Gallus gallus AKR1D1 Aldo_ket_red domain-containing protein

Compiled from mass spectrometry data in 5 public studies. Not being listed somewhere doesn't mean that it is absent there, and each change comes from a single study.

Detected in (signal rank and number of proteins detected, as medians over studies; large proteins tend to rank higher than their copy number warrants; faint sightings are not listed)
* brain  rank 280 of 6300 (1 study)
* chondrogenic micromass culture  rank 570 of 5900 (1 study)
* midbrain  rank 770 of 5800 (1 study)
* liver  rank 880 of 5300 (1 study)
* bursa of Fabricius (Gallus gallus with Reticuloendotheliosis virus)  rank 1300 of 5600 (1 study)

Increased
* chondrogenic micromass cultures from chicken embryonic limb bud chondroprogenitor cells; day 15 vs day 1 of chondrogenic culture: 2.2x (n=3)
* chondrogenic micromass cultures from chicken embryonic limb bud chondroprogenitor cells; day 6 vs day 1 of chondrogenic culture: 4.8x (n=3)